# Cysteine protease ATG4C (ATG4C), Homo sapiens

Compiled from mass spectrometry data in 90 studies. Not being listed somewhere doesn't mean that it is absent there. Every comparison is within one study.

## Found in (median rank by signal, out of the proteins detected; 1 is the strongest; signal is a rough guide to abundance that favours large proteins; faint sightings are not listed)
2-cell embryo [rank 2100 of 6100 (1 study)]
germinal vesicle oocytes [rank 2300 of 6000 (1 study)]
iPSC-derived microglia [rank 2600 of 6700 (2 studies, 2400 to 2800)]
mesenchymal stem cells [rank 3300 of 6300 (1 study)]
heart left ventricle [rank 3100 of 5500 (1 study)]
NALM-6 cells [rank 4100 of 8100 (1 study)]
foreskin fibroblasts [rank 3900 of 7200 (1 study)]
HEK293T cells [rank 3900 of 7300 (10 studies, middle half 3100 to 4600)]
microglia [rank 4000 of 7200 (1 study)]
1321N1 cells [rank 4900 of 11000 (1 study)]
white matter [rank 3900 of 6900 (1 study)]
iPSC-derived macrophages [rank 4100 of 7200 (2 studies, 2200 to 5900)]
HEK293 cells [rank 4400 of 8600 (8 studies, middle half 4100 to 5000)]
pleura [rank 3800 of 5500 (1 study)]
monocyte-derived macrophages [rank 3900 of 5800 (2 studies, 3600 to 4100)]
RC-K8 cells [rank 4500 of 7800 (1 study)]
retinal pigment epithelium [rank 4400 of 7100 (1 study)]
MIA PaCa-2 cells [rank 4300 of 7000 (1 study)]
bone marrow plasma cells [rank 4100 of 5900 (1 study)]
Huh7 cells [rank 5500 of 11000 (1 study)]
MM.1S cells [rank 4900 of 8300 (1 study)]
K562 cells [rank 4600 of 7300 (5 studies, 3500 to 5500)]
embryoid bodies [rank 5300 of 9500 (1 study)]
A375 cells [rank 4300 of 6200 (1 study)]
embryonic stem cells [rank 5400 of 9300 (2 studies, 4800 to 6000)]
OCI-Ly1 cells [rank 5000 of 7900 (1 study)]
Jurkat cells [rank 5000 of 7700 (1 study)]
iPSC-derived cardiomyocytes [rank 5300 of 8600 (2 studies, 3900 to 6700)]
Flp-In 293 cells [rank 5000 of 7700 (1 study)]
induced pluripotent stem cells [rank 5500 of 8800 (4 studies, 5200 to 5900)]
MEG-01 cells [rank 5100 of 7400 (1 study)]
NCI-H929 cells [rank 5500 of 8500 (1 study)]
LM2 cells [rank 5100 of 7400 (1 study)]
leukemic stem/progenitor cells [rank 5300 of 7800 (1 study)]
PANC-1 cells [rank 5500 of 8400 (1 study)]
ovarian tumor [rank 5700 of 8900 (1 study)]
SK-MEL-147 cells [rank 5400 of 8000 (1 study)]
JJN-3 cells [rank 5700 of 8400 (1 study)]
MEL202 R625G-DEG cells [rank 5500 of 7900 (1 study)]
NCI-H660 cells [rank 6000 of 9500 (1 study)]
HEK293 Flp-In cells [rank 5800 of 8400 (1 study)]
prostate cancer cells [rank 6300 of 9600 (1 study)]
lymphoma cell lines [rank 6200 of 9100 (1 study)]
SK-MEL-28 cells [rank 7000 of 11000 (1 study)]
HCT116 cells [rank 7100 of 11000 (1 study)]
MDA-MB-468 cells [rank 7300 of 11000 (1 study)]
LS180 cells [rank 7600 of 11000 (1 study)]

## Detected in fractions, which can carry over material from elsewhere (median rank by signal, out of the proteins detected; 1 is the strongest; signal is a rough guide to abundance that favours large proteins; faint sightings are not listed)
angular gyrus, sarkosyl-insoluble fraction [rank 1100 of 4000 (1 study)]

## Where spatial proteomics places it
cytosol [HEK293 cells]

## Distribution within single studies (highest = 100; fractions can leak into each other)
SK-BR-3 cells 100, HCC1187 cells 76, BT-549 cells 63, LCC2 cells 62, down to HCC1937 cells 28
foreskin fibroblasts 100, induced pluripotent stem cells 16, embryoid bodies 15
foreskin fibroblasts 100, embryoid bodies 46, embryonic stem cells 42
fractions of HEK293T cells: whole 100, microsomes 60, REEP5-positive ER membrane vesicles 37

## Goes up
conversion into adipocyte-like cells vs non-converted fibroblasts — normal human dermal fibroblasts cultured in vitro — quantified only in Adipocyte-like (n=6)
embryoid body differentiation vs undifferentiated stem cells — embryoid bodies differentiated from human HS980 embryonic stem cells vs human HS980 embryonic stem cells — 1.5× (n=3)
COX6B1 knockout vs wild type — human HEK293 cells — 1.7× (n=3)
doxycycline-induced SPG7 E409Q vs uninduced (DMSO) — human HEK cells with inducible His-tagged SPG7 — 1.6× (n=5)
iPSC 201B7 vs parental dermal fibroblasts — human induced pluripotent stem cells 201B7 vs human dermal fibroblasts HDF1388 in culture — 2× (n=3)
long-term estrogen-deprived (LTED) cells in their own estrogen-free medium vs parental cells in normal medium — human MCF7 breast cancer cells — 1.8× (n=3)
5 uM brequinar (7 days) vs DMSO — human PaTu-8902 pancreatic cancer cells — 1.4× (n=3)
DON vs untreated — human U937 promonocytic cells — 1.3× (n=3)

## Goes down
EBV infection (2 days) vs uninfected — primary B cells isolated from human peripheral blood and cultured — 1.3× (n=3)
EBV infection (4 days) vs uninfected — primary B cells isolated from human peripheral blood and cultured — 1.6× (n=3)
EBV infection (7 days) vs uninfected — primary B cells isolated from human peripheral blood and cultured — 1.6× (n=3)
EBV infection (14 days) vs uninfected — primary B cells isolated from human peripheral blood and cultured — 1.7× (n=3)
EBV infection (28 days) vs uninfected — primary B cells isolated from human peripheral blood and cultured — 1.9× (n=3)
doxycycline-induced EWSR1-ERG knockdown vs untreated — human CHLA-25 Ewing sarcoma cells with doxycycline-inducible EWSR1-ERG shRNA — 1.7× (n=3)
Torin plus ATR inhibitor vs Torin alone — cultured human cells (FamC set) — 1.3× (n=4)
Sendai virus (8 h) vs uninfected — human fibroblast cells — 1.4× (n=2)
E326K GCase overexpression vs empty vector — human Flp-In T-REx HEK293 cells inducibly expressing V5-FLAG-tagged GCase or empty vector — 1.4× (n=2)
serum starvation (0.01% FBS, 1 day) vs complete medium — proliferative early-passage human IMR90 lung fibroblasts — 1.6× (n=3)
day 6 vs day 0 of neuronal differentiation — H9 human embryonic stem cells differentiating into induced neurons by NGN2 induction — 1.5× (n=2)
day 8 vs day 0 of neuronal differentiation — H9 human embryonic stem cells differentiating into induced neurons by NGN2 induction — 1.9× (n=2)
day 10 vs day 0 of neuronal differentiation — H9 human embryonic stem cells differentiating into induced neurons by NGN2 induction — 2.2× (n=2)
day 12 vs day 0 of neuronal differentiation — H9 human embryonic stem cells differentiating into induced neurons by NGN2 induction — 2.7× (n=2)
day 7 of neuronal induction vs undifferentiated iPSCs — human iPSC-derived cells carrying doxycycline-inducible NGN2, cultured feeder-free — 3.4× (n=3)
day 14 of neuronal induction vs undifferentiated iPSCs — human iPSC-derived cells carrying doxycycline-inducible NGN2, cultured feeder-free — 2.4× (n=3)
day 60 vs day 5 of maturation, wild type — human iPSC-derived cardiomyocytes — 2.5× (n=3)
day 7 of neuronal differentiation vs undifferentiated iPSCs — human KOLF2.1J iPSCs differentiated into neurons in culture — 3.3× (n=5)
day 10 of neuronal differentiation vs undifferentiated iPSCs — human KOLF2.1J iPSCs differentiated into neurons in culture — 3.7× (n=5)
day 14 of neuronal differentiation vs undifferentiated iPSCs — human KOLF2.1J iPSCs differentiated into neurons in culture — 5.6× (n=5)
day 21 of neuronal differentiation vs undifferentiated iPSCs — human KOLF2.1J iPSCs differentiated into neurons in culture — 6.7× (n=5)
day 28 of neuronal differentiation vs undifferentiated iPSCs — human KOLF2.1J iPSCs differentiated into neurons in culture — 6.4× (n=5)
day 4 of differentiation vs day 0 iPSCs — human Ff-I01 iPSCs differentiated into hepatocyte-like cells in 2D culture — 1.6× (n=2)
day 7 of differentiation vs day 0 iPSCs — human Ff-I01 iPSCs differentiated into hepatocyte-like cells in 2D culture — 3.2× (n=3)
day 9 of differentiation vs day 0 iPSCs — human Ff-I01 iPSCs differentiated into hepatocyte-like cells in 2D culture — 3.1× (n=3)
day 11 of differentiation vs day 0 iPSCs — human Ff-I01 iPSCs differentiated into hepatocyte-like cells in 2D culture — 3.2× (n=3); this study has 3 more such comparisons
ATP6V1E1 knockdown vs non-targeting control — lysosomes isolated by Lyso-IP from human K562 CRISPRi cells (total lysosomal extract) — 2.8× (n=3)
M1 polarization (LPS + IFN-gamma) vs M2 polarization (IL-4 + IL-13) — in vitro polarized macrophages derived from blood monocytes of healthy donors — 6.6× (n=3)
500 nM decitabine vs untreated — human SKOV3-IP1 ovarian cancer cells — quantified only in control (n=3)
day 90 vs day 60 — intact dorsal forebrain-enriched telencephalic organoids grown from human H9 embryonic stem cells — 1.3× (n=3)
temozolomide for 10 days vs untreated — human U251 glioblastoma cells under continuous temozolomide treatment — quantified only in Day 0 (n=5)
TBXT-inhibiting DARPin D4 vs control DARPin E3_5, both with IGFBP3 knockout — human UM-Chor1 chordoma cells expressing Cas9 — quantified only in IGFBP3 KO (n=3)

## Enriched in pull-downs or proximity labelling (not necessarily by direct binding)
wild-type KRAS PhastID pull-down vs no-bait control — PhastID proximity-labeling streptavidin pull-downs from human A549 cells — 17× (n=3)
KRAS G12C PhastID pull-down vs no-bait control — PhastID proximity-labeling streptavidin pull-downs from human A549 cells — 14× (n=3)
KRAS G12D PhastID pull-down vs no-bait control — PhastID proximity-labeling streptavidin pull-downs from human A549 cells — 14× (n=3)
FLAG-GABARAPL1 pull-down vs control — anti-FLAG pull-downs from human HEK293T cells — quantified only in GABARAPL1 WT (n=2)
PSMC2-BirA* pull-down vs BirA* alone — streptavidin pull-downs from human HEK293T (Flp-In T-REx 293) cells with tetracycline-induced expression of the biotin ligase BirA*, grown with biotin — 8.2× (n=4)
late endosome/lysosome APEX2 (LAMTOR1) vs cytosolic APEX2 (NES) — streptavidin pull-downs of APEX2-biotinylated proteins from human HEK293T cells — 2.2× (n=3)
3D spheres enriched for cancer stem cells vs adherent 2D culture — primary high-grade serous ovarian cancer cells derived from patient ascites and cultured ex vivo — 2.5× (n=10)

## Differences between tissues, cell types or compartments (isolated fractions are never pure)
nucleus vs cytosol, resting cells — Homo sapiens CD4+ T cells — 2.2× lower (n=3)
membrane/organelle fraction vs cytosol, resting cells — Homo sapiens CD4+ T cells — 2× lower (n=3)
fibroblasts vs iPSCs — Homo sapiens — 3.6× higher (n=3)
foreskin fibroblasts vs H9 embryonic stem cells — Homo sapiens — 2.4× higher (n=3)
foreskin fibroblasts vs HS980 embryonic stem cells — Homo sapiens — 4.4× higher (n=3)
microsomes vs cell lysate — human HEK293T cells expressing cleavable epitope-tagged REEP5 — 1.7× lower (n=3)

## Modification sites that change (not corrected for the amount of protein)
S451 phosphorylation (Q96DT6): 10% serum (10 min) vs untreated — human MIA PaCa-2 cells — 2.2× higher (n=4)
S451 phosphorylation (Q96DT6): 10% serum (10 min) vs untreated — human ML-1 cells — 1.6× lower (n=4)